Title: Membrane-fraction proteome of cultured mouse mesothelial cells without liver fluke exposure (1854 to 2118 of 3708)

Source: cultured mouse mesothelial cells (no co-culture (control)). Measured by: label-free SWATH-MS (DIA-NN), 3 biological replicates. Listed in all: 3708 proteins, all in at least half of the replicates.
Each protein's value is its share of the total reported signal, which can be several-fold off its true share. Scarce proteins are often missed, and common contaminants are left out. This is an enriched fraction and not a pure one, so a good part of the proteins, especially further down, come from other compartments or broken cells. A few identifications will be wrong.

Mmp14 (Matrix metalloproteinase-14): 52 ppm; Ldhb (L-lactate dehydrogenase B chain): 52 ppm; Mrpl20 (Large ribosomal subunit protein bL20m): 52 ppm; Sh3glb1 (Endophilin-B1): 52 ppm; Metap1d (Methionine aminopeptidase 1D, mitochondrial): 52 ppm; Ehd4 (EH domain-containing protein 4): 52 ppm; Dhdh (Trans-1,2-dihydrobenzene-1,2-diol dehydrogenase): 52 ppm; Ddx52 (Probable ATP-dependent RNA helicase DDX52): 52 ppm; Ube2c (Ubiquitin-conjugating enzyme E2 C): 52 ppm; Agps (Alkyldihydroxyacetonephosphate synthase, peroxisomal): 52 ppm; Aatf (Protein AATF): 52 ppm; Stxbp3 (Syntaxin-binding protein 3): 52 ppm; Agpat3 (1-acyl-sn-glycerol-3-phosphate acyltransferase gamma): 52 ppm; Dut (Deoxyuridine 5'-triphosphate nucleotidohydrolase): 52 ppm; Get4 (Golgi to ER traffic protein 4 homolog): 52 ppm; Naxd (ATP-dependent (S)-NAD(P)H-hydrate dehydratase): 52 ppm; Txndc15 (Thioredoxin domain-containing protein 15): 52 ppm; Twf1 (Twinfilin-1): 52 ppm.
Acad10 (Acyl-CoA dehydrogenase family member 10): 52 ppm; Nxf1 (Nuclear RNA export factor 1): 51 ppm; Tmem259 (Membralin): 51 ppm; Exosc9 (Exosome complex component RRP45): 51 ppm; Itgb5 (Integrin beta-5): 51 ppm; Ccnk (Cyclin-K): 51 ppm; Uba1y/Uba1 (Ubiquitin-like modifier-activating enzyme 1 Y): 51 ppm; Srp14 (Signal recognition particle 14 kDa protein): 51 ppm; Mecr (Enoyl-[acyl-carrier-protein] reductase, mitochondrial): 51 ppm; Gatad2b (Transcriptional repressor p66-beta): 51 ppm; Gnb4 (Guanine nucleotide-binding protein subunit beta-4): 51 ppm; Osbpl2 (Oxysterol-binding protein-related protein 2): 51 ppm; Ist1 (IST1 homolog): 51 ppm; Tmem209 (Transmembrane protein 209): 51 ppm; Add3 (Gamma-adducin): 51 ppm; Sel1l (Protein sel-1 homolog 1): 51 ppm; Prp4k (Serine/threonine-protein kinase PRP4 homolog): 51 ppm; Nme2 (Nucleoside diphosphate kinase B): 51 ppm.
Glyr1 (Cytokine-like nuclear factor N-PAC): 51 ppm; Rbm26 (RNA-binding protein 26): 51 ppm; Bud13 (BUD13 homolog): 51 ppm; Ndrg1 (Protein NDRG1): 51 ppm; Clp1 (Polyribonucleotide 5'-hydroxyl-kinase Clp1): 50 ppm; Scaf8 (SR-related and CTD-associated factor 8): 50 ppm; Pus1 (Pseudouridylate synthase 1 homolog): 50 ppm; Ppp1r9b (Neurabin-2): 50 ppm; Slc12a4 (Solute carrier family 12 member 4): 50 ppm; Ccnyl1 (Cyclin-Y-like protein 1): 50 ppm; Trappc3 (Trafficking protein particle complex subunit 3): 50 ppm; Fkbp14 (Peptidyl-prolyl cis-trans isomerase FKBP14): 50 ppm; Rpia (Ribose-5-phosphate isomerase): 50 ppm; Ythdc1 (YTH domain-containing protein 1): 50 ppm; Scd2/Scd1/Scd3 (Stearoyl-CoA desaturase 2): 50 ppm; Cdkn2aip (CDKN2A-interacting protein): 50 ppm; Scarb2 (Lysosome membrane protein 2): 50 ppm; Soat1 (Sterol O-acyltransferase 1): 50 ppm.
Fbxl20 (F-box/LRR-repeat protein 20): 50 ppm; Fads3 (Fatty acid desaturase 3): 50 ppm; Bola3 (BolA-like protein 3): 50 ppm; Ppt1 (Palmitoyl-protein thioesterase 1): 49 ppm; Dnajc2 (DnaJ homolog subfamily C member 2): 49 ppm; Zdhhc13 (Palmitoyltransferase ZDHHC13): 49 ppm; Cdk11b (Cyclin-dependent kinase 11B): 49 ppm; Rraga (Ras-related GTP-binding protein A): 49 ppm; Agpat5 (1-acyl-sn-glycerol-3-phosphate acyltransferase epsilon): 49 ppm; Nelfcd (Negative elongation factor D): 49 ppm; Tbc1d10a (TBC1 domain family member 10A): 49 ppm; Mia3 (Transport and Golgi organization protein 1 homolog): 49 ppm; Cndp2 (Cytosolic non-specific dipeptidase): 49 ppm; Chtop (Chromatin target of PRMT1 protein): 49 ppm; Nsun2 (RNA cytosine C(5)-methyltransferase NSUN2): 49 ppm; Nploc4 (Nuclear protein localization protein 4 homolog): 49 ppm; Kcnab2 (Voltage-gated potassium channel subunit beta-2): 49 ppm; Cnot1 (CCR4-NOT transcription complex subunit 1): 49 ppm.
Cdc37 (Hsp90 co-chaperone Cdc37): 49 ppm; App (Amyloid-beta precursor protein): 49 ppm; Tjp2 (Tight junction protein 2): 48 ppm; Wrnip1 (ATPase WRNIP1): 48 ppm; Mrpl22 (Large ribosomal subunit protein uL22m): 48 ppm; Racgap1 (Rac GTPase-activating protein 1): 48 ppm; Wbp11 (WW domain-binding protein 11): 48 ppm; Tinagl1 (Tubulointerstitial nephritis antigen-like): 48 ppm; Ppp1r18 (Phostensin): 48 ppm; Arl15 (ADP-ribosylation factor-like protein 15): 48 ppm; Gcn1 (Stalled ribosome sensor GCN1): 48 ppm; Pi4ka (Phosphatidylinositol 4-kinase alpha): 48 ppm; Mbd2 (Methyl-CpG-binding domain protein 2): 48 ppm; Exoc4 (Exocyst complex component 4): 48 ppm; Nab2 (NGFI-A-binding protein 2): 48 ppm; Mapk3 (Mitogen-activated protein kinase 3): 48 ppm; Luc7l3 (Luc7-like protein 3): 48 ppm; Ppp2r5c (Serine/threonine-protein phosphatase 2A 56 kDa regulatory subunit gamma isoform): 47 ppm.
Fastkd3 (FAST kinase domain-containing protein 3, mitochondrial): 47 ppm; Ubqln1 (Ubiquilin-1): 47 ppm; B4gat1 (Beta-1,4-glucuronyltransferase 1): 47 ppm; Cox7a2l (Cytochrome c oxidase subunit 7A2-like, mitochondrial): 47 ppm; Cbr4 (3-oxoacyl-[acyl-carrier-protein] reductase): 47 ppm; Ilvbl (2-hydroxyacyl-CoA lyase 2): 47 ppm; Mtpap (Poly(A) RNA polymerase, mitochondrial): 47 ppm; Rsu1 (Ras suppressor protein 1): 47 ppm; Mfap1a/Mfap1b (Microfibrillar-associated protein 1A): 47 ppm; Pdp1 ([Pyruvate dehydrogenase [acetyl-transferring]]-phosphatase 1, mitochondrial): 47 ppm; Dcaf13 (DDB1- and CUL4-associated factor 13): 47 ppm; Tor1b (Torsin-1B): 47 ppm; Eif3j1/Eif3j2 (Eukaryotic translation initiation factor 3 subunit J-A): 47 ppm; Tex10 (Testis-expressed protein 10): 47 ppm; Alg5 (Dolichyl-phosphate beta-glucosyltransferase): 47 ppm; Flot2 (Flotillin-2): 47 ppm; Dis3 (Exosome complex exonuclease RRP44): 47 ppm; Gprc5a (Retinoic acid-induced protein 3): 47 ppm.
Ints11 (Integrator complex subunit 11): 47 ppm; Nasp (Nuclear autoantigenic sperm protein): 47 ppm; Wdr36 (WD repeat domain 36): 47 ppm; Emg1 (Ribosomal RNA small subunit methyltransferase NEP1): 47 ppm; Qrsl1 (Glutamyl-tRNA(Gln) amidotransferase subunit A, mitochondrial): 47 ppm; Acbd3 (Golgi resident protein GCP60): 47 ppm; Ipo9 (Importin-9): 47 ppm, found in 2 of 3; Rpf1 (Ribosome production factor 1): 46 ppm; Pofut1 (GDP-fucose protein O-fucosyltransferase 1): 46 ppm; Btf3 (Transcription factor BTF3): 46 ppm; Slc27a4 (Long-chain fatty acid transport protein 4): 46 ppm; Fabp4 (Fatty acid-binding protein, adipocyte): 46 ppm; Tpm3 (Tropomyosin alpha-3 chain): 46 ppm; Ptp4a1 (Protein tyrosine phosphatase type IVA 1): 46 ppm; Pigu (GPI-anchor transamidase component PIGU): 46 ppm; Drap1 (Dr1-associated corepressor): 46 ppm; Exosc6 (Exosome complex component MTR3): 46 ppm; Hspb8 (Heat shock protein beta-8): 46 ppm.
Pip4p2 (Type 2 phosphatidylinositol 4,5-bisphosphate 4-phosphatase): 46 ppm; Aldh5a1 (Succinate-semialdehyde dehydrogenase, mitochondrial): 46 ppm; Sec13 (Protein SEC13 homolog): 46 ppm; Ddt (D-dopachrome decarboxylase): 46 ppm; Yif1b (Protein YIF1B): 46 ppm; Slc4a7 (Sodium bicarbonate cotransporter 3): 45 ppm; Hspg2 (Basement membrane-specific heparan sulfate proteoglycan core protein): 45 ppm; Kif15 (Kinesin-like protein KIF15): 45 ppm; Chmp3 (Charged multivesicular body protein 3): 45 ppm; Ccdc47 (PAT complex subunit CCDC47): 45 ppm; Rab29 (Ras-related protein Rab-7L1): 45 ppm; Ces1 (Liver carboxylesterase 1): 45 ppm; Exd2 (Exonuclease 3'-5' domain-containing protein 2): 45 ppm; Tsg101 (Tumor susceptibility gene 101 protein): 45 ppm; Atxn10 (Ataxin-10): 45 ppm; Lemd2 (LEM domain-containing protein 2): 45 ppm; Eloc (Elongin-C): 45 ppm; Gabarapl2 (Gamma-aminobutyric acid receptor-associated protein-like 2): 45 ppm.
Cpsf7 (Cleavage and polyadenylation specificity factor subunit 7): 45 ppm; Retreg2 (Reticulophagy regulator 2): 45 ppm; Cox19 (Cytochrome c oxidase assembly protein COX19): 45 ppm; Eif4g3 (Eukaryotic translation initiation factor 4 gamma 3): 45 ppm, found in 2 of 3; Polr2a (DNA-directed RNA polymerase II subunit RPB1): 45 ppm; Rab3gap2 (Rab3 GTPase-activating protein non-catalytic subunit): 45 ppm; H2az1/H2az2 (Histone H2A.Z): 45 ppm; Hnrnpul1 (Heterogeneous nuclear ribonucleoprotein U-like protein 1): 44 ppm; Jagn1 (Protein jagunal homolog 1): 44 ppm; Prkaca/Prkacb (cAMP-dependent protein kinase catalytic subunit alpha): 44 ppm; Gatb (Glutamyl-tRNA(Gln) amidotransferase subunit B, mitochondrial): 44 ppm; Dnajb12 (DnaJ homolog subfamily B member 12): 44 ppm; Arl3 (ADP-ribosylation factor-like protein 3): 44 ppm; Rnmt (mRNA cap guanine-N(7) methyltransferase): 44 ppm; Nap1l1 (Nucleosome assembly protein 1-like 1): 44 ppm; Gfpt1 (Glutamine--fructose-6-phosphate aminotransferase [isomerizing] 1): 44 ppm; Tbl3 (Transducin beta-like protein 3): 44 ppm; Cpt1a (Carnitine O-palmitoyltransferase 1, liver isoform): 44 ppm.
Slc12a7 (Solute carrier family 12 member 7): 44 ppm; Ppm1g (Protein phosphatase 1G): 44 ppm; Farsb (Phenylalanine--tRNA ligase beta subunit): 44 ppm; Vasp (Vasodilator-stimulated phosphoprotein): 44 ppm; Vma22 (Vacuolar ATPase assembly protein VMA22): 44 ppm; Psme1 (Proteasome activator complex subunit 1): 44 ppm; Ccs (Copper chaperone for superoxide dismutase): 44 ppm; Prps1l1 (ribose-phosphate diphosphokinase): 43 ppm; Dynll1 (Dynein light chain 1, cytoplasmic): 43 ppm; Smpd4 (Sphingomyelin phosphodiesterase 4): 43 ppm; Ecpas (Proteasome adapter and scaffold protein ECM29): 43 ppm; transcript=maker-scaffold10x_813_pilon-snap-gene-0.64-mRNA-1: 43 ppm; Enah (Protein enabled homolog): 43 ppm; Tmx2 (Thioredoxin-related transmembrane protein 2): 43 ppm; H1f10 (H1 histone family, member X): 43 ppm; Larp7 (La-related protein 7): 43 ppm; Dennd10 (DENN domain-containing protein 10): 43 ppm; Eea1 (Early endosome antigen 1): 43 ppm.
Xrcc6 (X-ray repair cross-complementing protein 6): 43 ppm; Slc25a17 (Peroxisomal membrane protein PMP34): 43 ppm; Eps15l1 (Epidermal growth factor receptor substrate 15-like 1): 43 ppm; Bod1l (Biorientation of chromosomes in cell division protein 1-like 1): 43 ppm; Taco1 (Translational activator of cytochrome c oxidase 1): 43 ppm; Fyco1 (FYVE and coiled-coil domain-containing protein 1): 43 ppm; Nmt1 (Glycylpeptide N-tetradecanoyltransferase 1): 43 ppm; Ddx24 (ATP-dependent RNA helicase DDX24): 43 ppm; Slc27a1 (Long-chain fatty acid transport protein 1): 43 ppm; Ndufaf3 (NADH dehydrogenase [ubiquinone] 1 alpha subcomplex assembly factor 3): 43 ppm; Pdlim5 (PDZ and LIM domain protein 5): 43 ppm; Epn1 (Epsin-1): 43 ppm; Cdc16 (Cell division cycle protein 16 homolog): 43 ppm; Mob4 (MOB-like protein phocein): 43 ppm; Psip1 (PC4 and SFRS1-interacting protein): 43 ppm; Memo1 (Protein MEMO1): 42 ppm; Hars1 (Histidine--tRNA ligase, cytoplasmic): 42 ppm; Gpd1l (Glycerol-3-phosphate dehydrogenase 1-like protein): 42 ppm.
Rheb (GTP-binding protein Rheb): 42 ppm; Zc3h11a (Zinc finger CCCH domain-containing protein 11A): 42 ppm; Bud31 (Protein BUD31 homolog): 42 ppm; Psmd1 (26S proteasome non-ATPase regulatory subunit 1): 42 ppm; Cyp2d26 (Cytochrome P450 2D26): 42 ppm; Larp1 (La-related protein 1): 42 ppm; Ppp2r1b (Serine/threonine-protein phosphatase 2A 65 kDa regulatory subunit A beta isoform): 42 ppm; Senp3 (Sentrin-specific protease 3): 42 ppm; Pdap1 (28 kDa heat- and acid-stable phosphoprotein): 42 ppm; Supt6h (Transcription elongation factor SPT6): 42 ppm; Srp54 (Signal recognition particle subunit SRP54): 42 ppm; Src (Proto-oncogene tyrosine-protein kinase Src): 42 ppm, found in 2 of 3; Rab27b (Ras-related protein Rab-27B): 42 ppm; Ptgr3 (Prostaglandin reductase-3): 42 ppm; Mrps30 (Large ribosomal subunit protein mL65): 42 ppm; Tyms (Thymidylate synthase): 42 ppm; Slc12a2 (Solute carrier family 12 member 2): 42 ppm; Ipo4 (Importin-4): 42 ppm.
Fam241a (Uncharacterized protein FAM241A): 42 ppm; Mtco1 (Cytochrome c oxidase subunit 1): 42 ppm; Cdk2 (Cyclin-dependent kinase 2): 42 ppm; Dctn1 (Dynactin subunit 1): 42 ppm; Cul3 (Cullin-3): 42 ppm; Tmem165 (Putative divalent cation/proton antiporter TMEM165): 42 ppm; Rpl37a (Large ribosomal subunit protein eL43): 42 ppm; Qdpr (Dihydropteridine reductase): 42 ppm; Ints6l (Integrator complex subunit 6-like): 42 ppm; Fut11 (GDP-fucose protein O-fucosyltransferase 4): 42 ppm; Afdn (Afadin): 42 ppm; Glod4 (Glyoxalase domain-containing protein 4): 42 ppm; Fam20b (Glycosaminoglycan xylosylkinase): 42 ppm; Crat (Carnitine O-acetyltransferase): 42 ppm; Cox16 (Cytochrome c oxidase assembly protein COX16 homolog, mitochondrial): 42 ppm; Paxbp1 (PAX3- and PAX7-binding protein 1): 42 ppm; Wdr75 (WD repeat-containing protein 75): 41 ppm; Vps18 (Vacuolar protein sorting-associated protein 18 homolog): 41 ppm.
Ogt (UDP-N-acetylglucosamine--peptide N-acetylglucosaminyltransferase 110 kDa subunit): 41 ppm; Gspt2/Gspt1 (Eukaryotic peptide chain release factor GTP-binding subunit ERF3B): 41 ppm; Etf1 (Eukaryotic peptide chain release factor subunit 1): 41 ppm; Ctu2 (Cytoplasmic tRNA 2-thiolation protein 2): 41 ppm, found in 2 of 3; Slc25a11 (Mitochondrial 2-oxoglutarate/malate carrier protein): 41 ppm; Abt1 (Activator of basal transcription 1): 41 ppm; Itpr1 (Inositol 1,4,5-trisphosphate-gated calcium channel ITPR1): 41 ppm; Mrpl9 (Large ribosomal subunit protein bL9m): 41 ppm; Decr2 (Peroxisomal 2,4-dienoyl-CoA reductase [(3E)-enoyl-CoA-producing]): 41 ppm; Tubg1 (Tubulin gamma-1 chain): 41 ppm; Ahcyl1 (S-adenosylhomocysteine hydrolase-like protein 1): 41 ppm; Polrmt (DNA-directed RNA polymerase, mitochondrial): 41 ppm; Derl2 (Derlin-2): 41 ppm; Pigw (Glucosaminyl-phosphatidylinositol-acyltransferase PIGW): 41 ppm; Bcs1l (Mitochondrial chaperone BCS1): 41 ppm; P3h3 (Prolyl 3-hydroxylase 3): 41 ppm; Scamp3 (Secretory carrier-associated membrane protein 3): 41 ppm; Ubxn4 (UBX domain-containing protein 4): 41 ppm.
Col12a1 (Collagen alpha-1(XII) chain): 41 ppm; Sugp1 (SURP and G-patch domain-containing protein 1): 40 ppm; Trpv2 (Transient receptor potential cation channel subfamily V member 2): 40 ppm; Gatad2a (Transcriptional repressor p66 alpha): 40 ppm; Vps13c (Intermembrane lipid transfer protein VPS13C): 40 ppm; Ddx28 (Probable ATP-dependent RNA helicase DDX28): 40 ppm; Ptcd2 (Pentatricopeptide repeat-containing protein 2, mitochondrial): 40 ppm; Exoc8 (Exocyst complex component 8): 40 ppm; Anxa6 (Annexin A6): 40 ppm; Qsox2 (Sulfhydryl oxidase 2): 40 ppm; Isoc2a (Isochorismatase domain-containing protein 2A): 40 ppm; Cox17 (Cytochrome c oxidase copper chaperone): 40 ppm; Rock2 (Rho-associated protein kinase 2): 40 ppm.